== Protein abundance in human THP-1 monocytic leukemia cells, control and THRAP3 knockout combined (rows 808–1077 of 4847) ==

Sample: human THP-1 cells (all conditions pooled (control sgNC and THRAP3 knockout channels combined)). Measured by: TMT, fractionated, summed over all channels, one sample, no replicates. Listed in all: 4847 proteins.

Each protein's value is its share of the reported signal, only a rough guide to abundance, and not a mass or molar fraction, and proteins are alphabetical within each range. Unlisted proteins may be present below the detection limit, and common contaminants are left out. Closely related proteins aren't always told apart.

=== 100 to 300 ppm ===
• A0A140VJS3 – Testicular tissue protein Li 149
• A0A140VK76 – Testis secretory sperm-binding protein Li 203a
• A0A384MTY2 – Epididymis secretory sperm binding protein
• A8K2Z9 – Receptor-type tyrosine-protein phosphatase
• A8K3H8 – cDNA FLJ77680, highly similar to Homo sapiens protein phosphatase 2 (formerly 2A), regulatory subunit A (PR 65), alpha isoform (PPP2R1A), mRNA
• A8K5Y7 – cDNA FLJ78655, highly similar to Homo sapiens exportin 5 (XPO5), mRNA
• A8K6A5 – cDNA FLJ77742, highly similar to Homo sapiens integrin, alpha 5 (fibronectin receptor, alpha polypeptide), mRNA
• A8K6X9 – cDNA FLJ76427, highly similar to Homo sapiens SH2 domain binding protein 1 (tetratricopeptide repeat containing) (SH2BP1), mRNA
• A8K813 – Prolactin regulatory element-binding protein
• A8KAH7 – cDNA FLJ75444, highly similar to Homo sapiens protein kinase, cAMP-dependent, regulatory, type II, alpha (PRKAR2A), mRNA
• AARS2 – Alanine--tRNA ligase, mitochondrial
• ABCD3 – ATP binding cassette subfamily D member 3
• ACAA2 – 3-ketoacyl-CoA thiolase, mitochondrial
• ACSF2 – Acyl-CoA synthetase family member 2
• ACSL1 – Long-chain-fatty-acid--CoA ligase
• ALDH4A1 – Multifunctional fusion protein
• ALDH9A1 – 4-trimethylaminobutyraldehyde dehydrogenase
• AP1B1 – AP-1 complex subunit beta-1
• ARCN1 – Coatomer subunit delta
• ARHGEF1 – Rho guanine nucleotide exchange factor 1
• ATP11A – Phospholipid-transporting ATPase
• ATP2B4 – Calcium-transporting ATPase
• ATP5PD – ATP synthase peripheral stalk subunit d, mitochondrial
• ATRX – DNA helicase
• B2R8V7 – cDNA, FLJ94082, highly similar to Homo sapiens interferon consensus sequence binding protein 1(ICSBP1), mRNA
• B2RA56 – Nicalin
• B2RAK1 – cDNA, FLJ94965, highly similar to Homo sapiens leucyl/cystinyl aminopeptidase (LNPEP), mRNA
• B2RBE0 – cDNA, FLJ95462, highly similar to Homo sapiens fatty-acid-Coenzyme A ligase, long-chain 3 (FACL3),mRNA
• B2RCJ6 – cDNA, FLJ96114, highly similar to Homo sapiens bromodomain and WD repeat domain containing 2 (BRWD2), mRNA
• B3KM57 – poly(A)-specific ribonuclease
• B3KMV8 – cDNA FLJ12766 fis, clone NT2RP2001520, highly similar to Calcium-binding mitochondrial carrier protein Aralar1
• B3KNC3 – Nucleolar complex protein 2 homolog
• B3KTT0 – cDNA FLJ38675 fis, clone IMR322000243, highly similar to Nucleoporin Nup43
• B4DH07 – Pitrilysin metalloproteinase 1
• B4DLN1 – cDNA FLJ60124, highly similar to Mitochondrial dicarboxylate carrier
• B4DN59 – CD44 antigen
• B4DNB9 – AP-2 complex subunit mu
• B4DT77 – Annexin
• B7Z6F7 – cDNA FLJ61705, highly similar to Symplekin
• B7Z8A2 – cDNA FLJ51671, highly similar to Prenylcysteine oxidase
• B7ZAK9 – cDNA, FLJ79223, highly similar to Nucleosome assembly protein 1-like 4
• BMS1 – Ribosome biogenesis protein BMS1 homolog
• BRD3 – Bromodomain-containing protein 3
• BTK – Tyrosine-protein kinase
• CAMK2D – calcium/calmodulin-dependent protein kinase
• CAND1 – Cullin-associated NEDD8-dissociated protein 1
• CAPRIN1 – Caprin-1
• CDIPT – CDP-diacylglycerol--inositol 3-phosphatidyltransferase
• CEBPZ – CCAAT/enhancer-binding protein zeta
• CELF2 – CUGBP Elav-like family member 2
• CHAMP1 – Chromosome alignment-maintaining phosphoprotein 1
• CHD1L – Chromodomain helicase DNA binding protein 1-like isoform A
• CHI3L1 – Chitinase 3-like 1 (Cartilage glycoprotein-39), isoform CRA_a
• CIRBP – Cold-inducible RNA-binding protein
• CLPX – ClpX caseinolytic peptidase X homolog (E. coli), isoform CRA_a
• CMAS – N-acylneuraminate cytidylyltransferase
• COPB1 – Coatomer subunit beta
• COPG1 – Coatomer subunit gamma-1
• CPNE1 – Copine 1
• CRABP1 – Cellular retinoic acid-binding protein 1
• CTBP2 – C-terminal-binding protein 2
• CTDSPL2 – CTD (Carboxy-terminal domain, RNA polymerase II, polypeptide A) small phosphatase like 2, isoform CRA_a
• CTSG – Cathepsin G
• CUL1 – Cullin 1
• CUL4B – Cullin 4B
• CYB5B – Cytochrome b5 type B
• DBNL – Drebrin-like protein
• DCAF5 – DDB1- and CUL4-associated factor 5
• DDX24 – ATP-dependent RNA helicase DDX24
• DDX27 – Probable ATP-dependent RNA helicase DDX27
• DDX60 – DExD/H-box helicase 60
• DHX16 – RNA helicase
• DHX8 – RNA helicase
• DNAJA1 – DnaJ homolog subfamily A member 1
• DNAJC3 – DnaJ homolog subfamily C member 3
• DNAJC7 – DnaJ heat shock protein family (Hsp40) member C7
• DNTTIP2 – Deoxynucleotidyltransferase terminal-interacting protein 2
• DOCK8 – Dedicator of cytokinesis 8, isoform CRA_a
• DUT – Deoxyuridine 5'-triphosphate nucleotidohydrolase, mitochondrial
• EEF2K – Eukaryotic elongation factor 2 kinase
• EHMT1 – Histone-lysine N-methyltransferase EHMT1
• EIF2AK2 – eIF2AK2 protein
• EIF3B – Eukaryotic translation initiation factor 3 subunit B
• EIF5B – Eukaryotic translation initiation factor 5B
• ELOB – Elongin-B
• EMC1 – ER membrane protein complex subunit 1
• ERGIC3 – Endoplasmic reticulum-Golgi intermediate compartment protein
• ERMP1 – Endoplasmic reticulum metallopeptidase 1
• F8W031 – DUF3456 domain-containing protein
• FABP5 – Fatty acid-binding protein 5
• FDPS – Farnesyl pyrophosphate synthase
• FIP1L1 – Pre-mRNA 3'-end-processing factor FIP1
• FOXRED1 – FAD-dependent oxidoreductase domain-containing protein 1
• GALNT2 – Polypeptide N-acetylgalactosaminyltransferase 2
• GALNT7 – N-acetylgalactosaminyltransferase 7
• GGH – Gamma-glutamyl hydrolase
• GLG1 – Golgi apparatus protein 1
• GORASP2 – Golgi reassembly-stacking protein 2
• GPATCH4 – G patch domain-containing protein 4
• GSDMD – Gasdermin-D
• GTF3C1 – General transcription factor 3C polypeptide 1
• hCG_1989366 – HCG1989366, isoform CRA_a
• HDLBP – Vigilin
• HEL-215 – Prohibitin
• HEL-S-115 – SH3 domain-binding glutamic acid-rich-like protein
• HEL-S-307 – Epididymis secretory protein Li 307
• HEXA – beta-N-acetylhexosaminidase
• HNRPA3 – Heterogeneous nuclear ribonucleoprotein A3, isoform CRA_a
• HTATIP2 – Protein HTATIP2
• IDH1 – Isocitrate dehydrogenase [NADP] cytoplasmic
• IRF2BP2 – Interferon regulatory factor 2-binding protein 2
• IVD – Isovaleryl-CoA dehydrogenase, mitochondrial
• KIF2A – Kinesin-like protein KIF2A
• KPNA3 – Importin subunit alpha-4
• KRR1 – KRR1 small subunit processome component homolog
• KTN1 – Kinectin 1 (Kinesin receptor), isoform CRA_a
• LARP7 – La-related protein 7
• LETM1 – Mitochondrial proton/calcium exchanger protein
• LUC7L3 – Luc7-like protein 3
• LYAR – Cell growth-regulating nucleolar protein
• LYST – Lysosomal-trafficking regulator
• LYZ – Lysozyme
• MAGT1 – Magnesium transporter 1
• MAN2A1 – Alpha-mannosidase 2
• MARCKSL1 – MARCKS-related protein
• MEF2D/DAZAP1 – Myocyte enhancer factor 2D/deleted in azoospermia associated protein 1 fusion protein
• MGA – MAX dimerization protein MGA
• MRE11 – Double-strand break repair protein MRE11
• MRTO4 – mRNA turnover protein 4 homolog
• MTA1 – Metastasis associated 1
• MVP – Major vault protein
• MYL12B – Myosin regulatory light chain 12B
• NAP1L1 – Nucleosome assembly protein 1 like 1
• NAPG – Gamma-soluble NSF attachment protein
• NARS1 – Asparagine--tRNA ligase, cytoplasmic
• Nbla03646 – Delta(24)-sterol reductase
• NDUFV1 – NADH dehydrogenase [ubiquinone] flavoprotein 1, mitochondrial
• NOL11 – Nucleolar protein 11
• NOP2 – 28S rRNA (cytosine(4447)-C(5))-methyltransferase
• NPEPPS – Aminopeptidase
• NRDC – Nardilysin
• NSUN2 – RNA cytosine C(5)-methyltransferase NSUN2
• NUDC – Nuclear migration protein nudC
• NUP107 – Nuclear pore complex protein Nup107
• NUP160 – Nucleoporin 160
• NUP214 – Nuclear pore complex protein Nup214
• NUP54 – Nucleoporin 54
• NXF1 – Nuclear RNA export factor 1
• OAS3 – 2'-5' oligoadenylate synthase
• OXCT1 – Succinyl-CoA:3-ketoacid coenzyme A transferase 1, mitochondrial
• PACSIN2 – Protein kinase C and casein kinase substrate in neurons protein 2
• PAF1 – RNA polymerase II-associated factor 1 homolog
• PARK7 – Parkinson disease protein 7
• PDCD6 – Programmed cell death protein 6
• PDPR – Pyruvate dehydrogenase phosphatase regulatory subunit, mitochondrial
• PEDS1-UBE2V1 – HCG2044781
• PES1 – Pescadillo homolog
• PFKL – ATP-dependent 6-phosphofructokinase, liver type
• PGRMC2 – Membrane-associated progesterone receptor component 2
• PHF5A – PHD finger-like domain-containing protein 5A
• PLCG2 – 1-phosphatidylinositol 4,5-bisphosphate phosphodiesterase gamma-2
• PLIN3 – Perilipin-3
• PLOD1 – Procollagen-lysine,2-oxoglutarate 5-dioxygenase 1
• PLOD3 – Multifunctional procollagen lysine hydroxylase and glycosyltransferase LH3
• PLRG1 – Pleiotropic regulator 1
• PLXNB2 – Plexin-B2
• POLR1A – DNA-directed RNA polymerase subunit
• POLR1E – DNA-directed RNA polymerase I subunit RPA49
• POLR2B – DNA-directed RNA polymerase subunit beta
• POP1 – Processing of 1, ribonuclease P/MRP subunit (S. cerevisiae)
• PPIG – Peptidylprolyl isomerase G
• PPP1R10 – Serine/threonine-protein phosphatase 1 regulatory subunit 10
• PPP1R12A – Protein phosphatase 1 regulatory subunit 12A
• PPP6R3 – Protein phosphatase 6 regulatory subunit 3
• PRDX4 – Peroxiredoxin-4
• PRKCD – Protein kinase C delta type
• PRP4K – Serine/threonine-protein kinase PRP4 homolog
• PRPF31 – U4/U6 small nuclear ribonucleoprotein Prp31
• PRPF4 – U4/U6 small nuclear ribonucleoprotein Prp4
• PSMA1 – Proteasome subunit alpha type-1
• PSMA3 – Proteasome subunit alpha type-3
• PSMA4 – Proteasome subunit alpha type-4
• PSMB1 – Proteasome subunit beta type-1
• PSMD12 – 26S proteasome non-ATPase regulatory subunit 12
• PSMD4 – 26S proteasome non-ATPase regulatory subunit 4
• PTPN1 – Tyrosine-protein phosphatase non-receptor type
• Q13850 – Peripheral benzodiazepine receptor
• Q53EW8 – Sulfurtransferase
• Q53F35 – Acidic leucine-rich nuclear phosphoprotein 32 family member
• Q53F55 – dTMP kinase
• Q53HS0 – glutamine--tRNA ligase
• Q8N7G1 – Purine nucleoside phosphorylase
• Q96DP0 – NADH dehydrogenase [ubiquinone] flavoprotein 3, mitochondrial
• RAB13 – RAB13 protein
• RAB21 – Ras-related protein Rab-21
• RAD21 – RAD21 homolog (S. pombe), isoform CRA_a
• RANGAP1 – Ran GTPase activating protein 1, isoform CRA_d
• RB1 – RB transcriptional corepressor 1
• RBBP6 – E3 ubiquitin-protein ligase RBBP6
• RECQL – ATP-dependent DNA helicase Q1
• RFC4 – Replication factor C subunit 4
• RFWD2 – Ring finger and WD repeat domain 2 isoform D
• RNPEP – Aminopeptidase B
• RPL10 – Ribosomal protein L10
• RPL17 – 60S ribosomal protein L17
• RPL21 – 60S ribosomal protein L21
• RPL34 – 60S ribosomal protein L34
• RPS13 – Small ribosomal subunit protein uS15
• RPS24 – 40S ribosomal protein S24
• RPS5 – Ribosomal protein S5
• RSF1 – Remodeling and spacing factor 1
• RTN1 – Reticulon-1
• RTN4 – Reticulon-4
• RUFY1 – RUN and FYVE domain-containing protein 1
• SARNP – SAP domain-containing ribonucleoprotein
• SART1 – U4/U6.U5 tri-snRNP-associated protein 1
• SCCPDH – Saccharopine dehydrogenase-like oxidoreductase
• SEC31L1 – SEC31-like 1 (S. cerevisiae), isoform CRA_b
• SEL1L – Protein sel-1 homolog 1
• SETDB1 – Histone-lysine N-methyltransferase SETDB1
• SFRS14 – Splicing factor, arginine/serine-rich 14, isoform CRA_a
• SLC16A3 – Solute carrier family 16 member 3
• SMARCA4 – SWI/SNF-related matrix-associated actin-dependent regulator of chromatin subfamily A member 4
• SMARCD2 – SWI/SNF related, matrix associated, actin dependent regulator of chromatin, subfamily d, member 2
• SMU1 – WD40 repeat-containing protein SMU1
• SNRPA – U1 small nuclear ribonucleoprotein A
• SNRPB – Small nuclear ribonucleoprotein-associated proteins B and B'
• SNRPD2 – Small nuclear ribonucleoprotein Sm D2
• SOD2 – Superoxide dismutase
• SPCS3 – Signal peptidase complex subunit 3
• SRP68 – Signal recognition particle subunit SRP68
• SRPRB – Signal recognition particle receptor subunit beta
• SSBP1 – Single-stranded DNA-binding protein
• STAG1 – Cohesin subunit SA-1
• STT3B – Dolichyl-diphosphooligosaccharide--protein glycosyltransferase subunit STT3B
• SUMO1 – Small ubiquitin-related modifier
• TCEA1 – Transcription elongation factor
• TIMM44 – Mitochondrial import inner membrane translocase subunit TIM44
• TLK2 – Serine/threonine-protein kinase tousled-like 2
• TMX3 – Protein disulfide-isomerase TMX3
• TNPO1 – Transportin-1
• TOMM70 – Mitochondrial import receptor subunit TOM70
• TP53BP1 – Tumor protein p53 binding protein 1
• TRA2A – Transformer-2 protein homolog alpha
• TRIM14 – Tripartite motif-containing 14, isoform CRA_c
• TRIM25 – E3 ubiquitin/ISG15 ligase TRIM25
• TTF2 – Transcription termination factor 2
• UCHL5 – Ubiquitin carboxyl-terminal hydrolase isozyme L5
• UPF1 – Regulator of nonsense transcripts 1
• USO1 – General vesicular transport factor p115
• USP39 – Ubiquitin carboxyl-terminal hydrolase 39
• UTP15 – U3 small nucleolar RNA-associated protein 15 homolog
• VCL – Vinculin
• VPS35 – Vacuolar protein sorting-associated protein 35
• WARS – Tryptophan--tRNA ligase, cytoplasmic
• WDFY4 – WD repeat- and FYVE domain-containing protein 4
• WDR36 – WD repeat-containing protein 36
• WDR43 – WD repeat-containing protein 43
• WDR5 – WD repeat-containing protein 5
• WDR57 – U5 small nuclear ribonucleoprotein 40 kDa protein
• WIZ – WIZ zinc finger
• XAB2 – Pre-mRNA-splicing factor SYF1
• XPO1 – Exportin 1
• YWHAG – 14-3-3 protein gamma
• YWHAQ – 14-3-3 protein theta
• YY1 – Transcriptional repressor protein YY1
• ZC3H13 – Zinc finger CCCH domain-containing protein 13
• ZC3HAV1 – Zinc finger CCCH-type antiviral protein 1
• ZNF326 – DBIRD complex subunit ZNF326
• ZNF516 – Zinc finger protein 516